## Saccharomyces cerevisiae ATG15 Putative lipase ATG15 [P25641]

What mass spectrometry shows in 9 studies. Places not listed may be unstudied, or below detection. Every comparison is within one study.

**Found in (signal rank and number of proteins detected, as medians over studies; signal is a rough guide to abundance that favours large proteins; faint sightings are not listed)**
• cultured cells [no. 2500 of 4200 (3 studies, 2000 to 2600)]

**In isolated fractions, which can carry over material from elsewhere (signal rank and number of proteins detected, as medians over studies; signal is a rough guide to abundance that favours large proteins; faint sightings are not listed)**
• cultured cells, vacuolar membrane [no. 520 of 2600 (1 study)]

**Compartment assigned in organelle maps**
• vacuole [yeast cells]

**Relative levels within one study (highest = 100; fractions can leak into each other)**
• fractions of cultured cells: ER membranes, Rtn1 immunoisolation 100, carbonate-washed membranes 20, crude membranes 9, whole 3

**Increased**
• wild-type Saccharomyces cerevisiae cells grown in SCD medium | tunicamycin (4 h) vs untreated | 4.2x (n=4)
• wild-type Saccharomyces cerevisiae cells grown in SCD medium | tunicamycin (4 h) vs untreated, in rpn4 deletion cells | 4.1x (n=4)
• diploid SK1 budding yeast cells | 10 h vs 0 h in sporulation medium | 1.5x (n=3)
• whole-cell homogenate of Saccharomyces cerevisiae (strain SSY122) cells grown in SCD medium | 2 ug/ml tunicamycin (3 h) vs untreated | quantified only in tunicamycin (n=3)

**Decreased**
• Saccharomyces cerevisiae W303-derived yeast cells | atg13 pho81 double deletion vs wild type, both under nitrogen starvation | quantified only in WT N-starved (n=3)
• whole cells of Saccharomyces cerevisiae strain BY4741 | oleate vs glucose as carbon source | 1.7x (n=4)